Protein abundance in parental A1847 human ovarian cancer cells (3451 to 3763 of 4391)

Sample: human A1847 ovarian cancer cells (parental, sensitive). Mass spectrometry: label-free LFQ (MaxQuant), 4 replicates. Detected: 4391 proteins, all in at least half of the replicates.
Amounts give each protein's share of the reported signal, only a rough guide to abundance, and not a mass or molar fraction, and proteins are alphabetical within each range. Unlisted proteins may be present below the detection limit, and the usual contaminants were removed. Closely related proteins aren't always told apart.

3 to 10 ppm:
gene	protein name
AARS2	Alanine--tRNA ligase, mitochondrial
ABCB10	ATP-binding cassette sub-family B member 10, mitochondrial
ABCB7	Iron-sulfur clusters transporter ABCB7, mitochondrial
ABHD11	sn-1-specific diacylglycerol lipase ABHD11
ABRAXAS2	BRISC complex subunit Abraxas 2
ABT1	Activator of basal transcription 1
ACADSB	Short/branched chain specific acyl-CoA dehydrogenase, mitochondrial
ACBD5	Acyl-CoA-binding domain-containing protein 5
ACSF3	Malonate--CoA ligase ACSF3, mitochondrial
ACTR5	Actin-related protein 5
ACYP1	Acylphosphatase-1
ADARB1	Double-stranded RNA-specific editase 1
AFF4	AF4/FMR2 family member 4
AKAP13	A-kinase anchor protein 13
ALAS1	5-aminolevulinate synthase, non-specific, mitochondrial
ALDH1A3	Retinaldehyde dehydrogenase 3
ALKBH2	DNA oxidative demethylase ALKBH2
ALKBH5	RNA demethylase ALKBH5
ANKRD34C	Ankyrin repeat domain-containing protein 34C
APOL2	Apolipoprotein L2
APOO	MICOS complex subunit MIC26
APPL2	DCC-interacting protein 13-beta
ARFGEF2	Brefeldin A-inhibited guanine nucleotide-exchange protein 2
ARHGAP35	Rho GTPase-activating protein 35
ARHGAP5	Rho GTPase-activating protein 5
ARHGEF28	Rho guanine nucleotide exchange factor 28
ARHGEF7	Rho guanine nucleotide exchange factor 7
ARIH2	E3 ubiquitin-protein ligase ARIH2
ARL8A	ADP-ribosylation factor-like protein 8A
ASB6	Ankyrin repeat and SOCS box protein 6
ASDURF	ASNSD1 upstream open reading frame protein
ASF1B	Histone chaperone ASF1B
ASS1	Argininosuccinate synthase
ATE1	Arginyl-tRNA--protein transferase 1
ATF7IP	Activating transcription factor 7-interacting protein 1
ATG5	Autophagy protein 5
ATP2B4	Plasma membrane calcium-transporting ATPase 4
ATP2C1	Calcium-transporting ATPase type 2C member 1
ATXN7L3B	Ataxin-7-like protein 3B
B3GAT3	Galactosylgalactosylxylosylprotein 3-beta-glucuronosyltransferase 3
BAG5	BAG family molecular chaperone regulator 5
BAZ1B	Tyrosine-protein kinase BAZ1B
BCAR1	Breast cancer anti-estrogen resistance protein 1
BCAS3	BCAS3 microtubule associated cell migration factor
BCKDK	Branched-chain alpha-ketoacid dehydrogenase kinase
BIRC2/BIRC3	Baculoviral IAP repeat-containing protein 2
BMP2K	BMP-2-inducible protein kinase
BPTF	Nucleosome-remodeling factor subunit BPTF
BRK1	Protein BRICK1
BUB1B	Mitotic checkpoint serine/threonine-protein kinase BUB1 beta
C3orf38	Uncharacterized protein C3orf38
CAMK1	Calcium/calmodulin-dependent protein kinase type 1
CCDC97	Coiled-coil domain-containing protein 97
CCNA2	Cyclin-A2
CCNT1	Cyclin-T1
CD99L2	CD99 antigen-like protein 2
CDC42SE2	CDC42 small effector protein 2
CDC45	Cell division control protein 45 homolog
CDYL	Chromodomain Y-like protein
CENPH	Centromere protein H
CEP43	Centrosomal protein 43
CETN2	Centrin-2
CFAP61	Cilia- and flagella-associated protein 61
CHM	Rab proteins geranylgeranyltransferase component A 1
CHMP7	Charged multivesicular body protein 7
CISD1	CDGSH iron-sulfur domain-containing protein 1
CMSS1	Protein CMSS1
CMTM6	CKLF-like MARVEL transmembrane domain-containing protein 6
CNN1	Calponin-1
CNOT10	CCR4-NOT transcription complex subunit 10
CNOT3	CCR4-NOT transcription complex subunit 3
CNPY3	Protein canopy homolog 3
COG4	Conserved oligomeric Golgi complex subunit 4
COG7	Conserved oligomeric Golgi complex subunit 7
COL6A1	Collagen alpha-1(VI) chain
CREB1/ATF1	Cyclic AMP-responsive element-binding protein 1
CSRP2	Cysteine and glycine-rich protein 2
CTCF	Transcriptional repressor CTCF
CXorf38	Uncharacterized protein CXorf38
CYB5R4	Cytochrome b5 reductase 4
CYP20A1	Cytochrome P450 20A1
DCAF1	DDB1- and CUL4-associated factor 1
DECR2	Peroxisomal 2,4-dienoyl-CoA reductase [(3E)-enoyl-CoA-producing]
DERL1	Derlin-1
DIP2B	Disco-interacting protein 2 homolog B
DLC1	Rho GTPase-activating protein 7
DMAP1	DNA methyltransferase 1-associated protein 1
DNAAF10	Dynein axonemal assembly factor 10
DNAH3	Dynein axonemal heavy chain 3
DNAJC19	Mitochondrial import inner membrane translocase subunit TIM14
DNAJC6	Auxilin
DOCK8	Dedicator of cytokinesis protein 8
DSCC1	Sister chromatid cohesion protein DCC1
DVL2	Segment polarity protein dishevelled homolog DVL-2
EEFSEC	Selenocysteine-specific elongation factor
EHMT1	Histone-lysine N-methyltransferase EHMT1
ELAVL2/ELAVL4	ELAV-like protein 2
ELP3	Elongator complex protein 3
ELP4	Elongator complex protein 4
EMC3	ER membrane protein complex subunit 3
EML2	Echinoderm microtubule-associated protein-like 2
ENG	Endoglin
EXOC1	Exocyst complex component 1
EXOSC5	Exosome complex component RRP46
EXTL2	Exostosin-like 2
EYA3	Protein phosphatase EYA3
F8A1	40-kDa huntingtin-associated protein
FAM107B	Protein FAM107B
FAM168A	Protein FAM168A
FBXO7	F-box only protein 7
FDFT1	Squalene synthase
FLYWCH2	FLYWCH family member 2
FMN2	Formin-2
FNBP1L	Formin-binding protein 1-like
FNTB	Protein farnesyltransferase subunit beta
FRMD6	FERM domain-containing protein 6
FTL	Ferritin light chain
FUT8	Alpha-(1,6)-fucosyltransferase
FYCO1	FYVE and coiled-coil domain-containing protein 1
GATC	Glutamyl-tRNA(Gln) amidotransferase subunit C, mitochondrial
GCLC	Glutamate--cysteine ligase catalytic subunit
GGCX	Vitamin K-dependent gamma-carboxylase
GLA	Alpha-galactosidase A
GLG1	Golgi apparatus protein 1
GNPAT	Dihydroxyacetone phosphate acyltransferase
GTSE1	G2 and S phase-expressed protein 1
GUF1	Translation factor GUF1, mitochondrial
GUSB	Beta-glucuronidase
HAUS2	HAUS augmin-like complex subunit 2
HELZ	Probable helicase with zinc finger domain
HERC2	E3 ubiquitin-protein ligase HERC2
HK2	Hexokinase-2
HMGCL	Hydroxymethylglutaryl-CoA lyase, mitochondrial
HS1BP3	HCLS1-binding protein 3
INTS1	Integrator complex subunit 1
IQGAP2	Ras GTPase-activating-like protein IQGAP2
IRF3	Interferon regulatory factor 3
ITCH	E3 ubiquitin-protein ligase Itchy homolog
ITGA5	Integrin alpha-5
ITSN2	Intersectin-2
JUND	Transcription factor JunD
KATNA1	Katanin p60 ATPase-containing subunit A1
KLC4	Kinesin light chain 4
LAMB2	Laminin subunit beta-2
LAMB3	Laminin subunit beta-3
LDLR	Low-density lipoprotein receptor
LGALS8	Galectin-8
LIG4	DNA ligase 4
LMAN2L	VIP36-like protein
LPCAT4	Lysophospholipid acyltransferase LPCAT4
LRRC20	Leucine-rich repeat-containing protein 20
LRSAM1	E3 ubiquitin-protein ligase LRSAM1
MAIP1	m-AAA protease-interacting protein 1, mitochondrial
MAN1B1	Endoplasmic reticulum mannosyl-oligosaccharide 1,2-alpha-mannosidase
MAP7D3	MAP7 domain-containing protein 3
MAPK9	Mitogen-activated protein kinase 9
MAPKAPK3	MAP kinase-activated protein kinase 3
MARCHF5	E3 ubiquitin-protein ligase MARCHF5
MASTL	Serine/threonine-protein kinase greatwall
MCRIP1	Mapk-regulated corepressor-interacting protein 1
MED14	Mediator of RNA polymerase II transcription subunit 14
MED21	Mediator of RNA polymerase II transcription subunit 21
MED23	Mediator of RNA polymerase II transcription subunit 23
MED24	Mediator of RNA polymerase II transcription subunit 24
MED29	Mediator of RNA polymerase II transcription subunit 29
METTL13	eEF1A lysine and N-terminal methyltransferase
METTL14	N(6)-adenosine-methyltransferase non-catalytic subunit METTL14
METTL26	Methyltransferase-like 26
MIA2	Melanoma inhibitory activity protein 2
MICU2	Calcium uptake protein 2, mitochondrial
MINDY3	Ubiquitin carboxyl-terminal hydrolase MINDY-3
MLH1	DNA mismatch repair protein Mlh1
MLLT11	Protein AF1q
MMACHC	Cyanocobalamin reductase / alkylcobalamin dealkylase
MRPL10	Large ribosomal subunit protein uL10m
MRPL21	Large ribosomal subunit protein bL21m
MRPL27	Large ribosomal subunit protein bL27m
MRPS15	Small ribosomal subunit protein uS15m
MSL1	Male-specific lethal 1 homolog
MTFR1	Mitochondrial fission regulator 1
MTMR14	Phosphatidylinositol-3,5-bisphosphate 3-phosphatase MTMR14
MTO1	5-taurinomethyluridine-[tRNA] synthase subunit MTO1, mitochondrial
MZT2A/MZT2B	Mitotic-spindle organizing protein 2A
NAA30	N-alpha-acetyltransferase 30
NBAS	NBAS subunit of NRZ tethering complex
NCK1	SH2/SH3 adapter protein NCK1
NCOR2	Nuclear receptor corepressor 2
NEDD4L	E3 ubiquitin-protein ligase NEDD4-like
NEPRO	Nucleolus and neural progenitor protein
NEXN	Nexilin
NFIC	Nuclear factor 1 C-type
NFYA	Nuclear transcription factor Y subunit alpha
NIP7	60S ribosome subunit biogenesis protein NIP7 homolog
NKRF	NF-kappa-B-repressing factor
NME7	Nucleoside diphosphate kinase homolog 7
NOA1	Nitric oxide-associated protein 1
NPEPL1	Probable aminopeptidase NPEPL1
NR3C1	Glucocorticoid receptor
NRBF2	Nuclear receptor-binding factor 2
NRK	Nik-related protein kinase
NUDT19	Acyl-coenzyme A diphosphatase NUDT19
NUP42	Nucleoporin NUP42
OCIAD2	OCIA domain-containing protein 2
PAAF1	Proteasomal ATPase-associated factor 1
PARP2	Poly [ADP-ribose] polymerase 2
PCBP4	Poly(rC)-binding protein 4
PCCB	Propionyl-CoA carboxylase beta chain, mitochondrial
PHF3	PHD finger protein 3
PI4KA	Phosphatidylinositol 4-kinase alpha
PIEZO1	Piezo-type mechanosensitive ion channel component 1
PIGS	GPI-anchor transamidase component PIGS
PIK3C3	Phosphatidylinositol 3-kinase catalytic subunit type 3
PIP4K2A/PIP4K2B	Phosphatidylinositol 5-phosphate 4-kinase type-2 alpha
PISD	Phosphatidylserine decarboxylase proenzyme, mitochondrial
PLD3	5'-3' exonuclease PLD3
PML	Protein PML
POGLUT2	Protein O-glucosyltransferase 2
POGZ	Pogo transposable element with ZNF domain
POLR2G	DNA-directed RNA polymerase II subunit RPB7
POLRMT	DNA-directed RNA polymerase, mitochondrial
PON2	Serum paraoxonase/arylesterase 2
POU2F1	POU domain, class 2, transcription factor 1
PRKAR1B	cAMP-dependent protein kinase type I-beta regulatory subunit
PRXL2A	Peroxiredoxin-like 2A
PTDSS1	Phosphatidylserine synthase 1
PTPN6	Tyrosine-protein phosphatase non-receptor type 6
PURB	Transcriptional regulator protein Pur-beta
RAB6B	Ras-related protein Rab-6B
RANBP10	Ran-binding protein 10
RANBP6	Ran-binding protein 6
RBBP5	Retinoblastoma-binding protein 5
RBBP6	E3 ubiquitin-protein ligase RBBP6
RBM12B	RNA-binding protein 12B
RETSAT	All-trans-retinol 13,14-reductase
RGS20	Regulator of G-protein signaling 20
RIOK2	Serine/threonine-protein kinase RIO2
RIOX2	Ribosomal oxygenase 2
RNF213	E3 ubiquitin-protein ligase RNF213
RNF5	E3 ubiquitin-protein ligase RNF5
RPF1	Ribosome production factor 1
RPP14	Ribonuclease P protein subunit p14
RPTOR	Regulatory-associated protein of mTOR
RPUSD2	Pseudouridylate synthase RPUSD2
RRN3/RRN3P1/RRN3P2	RNA polymerase I-specific transcription initiation factor RRN3
RSRC2	Arginine/serine-rich coiled-coil protein 2
RYBP	RING1 and YY1-binding protein
SAC3D1	SAC3 domain-containing protein 1
SACS	Sacsin
SAMD9	Sterile alpha motif domain-containing protein 9
SCAF11	Protein SCAF11
SCLY	Selenocysteine lyase
SCOC	Short coiled-coil protein
SDC2	Syndecan-2
SELENOS	Selenoprotein S
SH2D4A	SH2 domain-containing protein 4A
SLC19A1	Reduced folate transporter
SLC20A1	Sodium-dependent phosphate transporter 1
SLC27A4	Long-chain fatty acid transport protein 4
SLC39A14	Metal cation symporter ZIP14
SLC44A1	Choline transporter-like protein 1
SLC4A2	Anion exchange protein 2
SMPDL3B	Acid sphingomyelinase-like phosphodiesterase 3b
SMYD3	Histone-lysine N-methyltransferase SMYD3
SNX18	Sorting nexin-18
SPECC1	Cytospin-B
STK3	Serine/threonine-protein kinase 3
STXBP1	Syntaxin-binding protein 1
STXBP3	Syntaxin-binding protein 3
SULT1A4/SULT1A3	Sulfotransferase 1A4
SUOX	Sulfite oxidase, mitochondrial
SURF6	Surfeit locus protein 6
SUZ12	Polycomb protein SUZ12
TANGO6	Transport and Golgi organization protein 6 homolog
TAOK3	Serine/threonine-protein kinase TAO3
TBK1	Serine/threonine-protein kinase TBK1
TCIRG1	V-type proton ATPase 116 kDa subunit a 3
TDP2	Tyrosyl-DNA phosphodiesterase 2
TDRD7	Tudor domain-containing protein 7
TEX264	Testis-expressed protein 264
TFDP1	Transcription factor Dp-1
TFPI2	Tissue factor pathway inhibitor 2
TLE1/TLE4	Transducin-like enhancer protein 1
TMEM222	Transmembrane protein 222
TMSB15B/TMSB15A	Thymosin beta-15B
TOM1L1	TOM1-like protein 1
TRIM4	E3 ubiquitin-protein ligase TRIM4
TRIM58	E3 ubiquitin-protein ligase TRIM58
TRNAU1AP	tRNA selenocysteine 1-associated protein 1
TSC22D1	TSC22 domain family protein 1
TUSC3	Dolichyl-diphosphooligosaccharide--protein glycosyltransferase subunit TUSC3
TYMP	Thymidine phosphorylase
UBE2Z	Ubiquitin-conjugating enzyme E2 Z
UBP1	Upstream-binding protein 1
UPF3B	Regulator of nonsense transcripts 3B
USP13	Ubiquitin carboxyl-terminal hydrolase 13
USP4	Ubiquitin carboxyl-terminal hydrolase 4
UTP23	rRNA-processing protein UTP23 homolog
VPS13B	Intermembrane lipid transfer protein VPS13B
VPS4B	Vacuolar protein sorting-associated protein 4B
WASHC2A	WASH complex subunit 2A
WASHC3	WASH complex subunit 3
WDR47	WD repeat-containing protein 47
WDR62	WD repeat-containing protein 62
WIPI2	WD repeat domain phosphoinositide-interacting protein 2
WIZ	Protein Wiz
XPO6	Exportin-6
XRCC1	DNA repair protein XRCC1
YTHDF1	YTH domain-containing family protein 1
ZFAND1	AN1-type zinc finger protein 1
ZFP91	E3 ubiquitin-protein ligase ZFP91
ZNF217	Zinc finger protein 217
ZNG1A/ZNG1B/ZNG1E/…	Zinc-regulated GTPase metalloprotein activator 1A
ZYG11B	Protein zyg-11 homolog B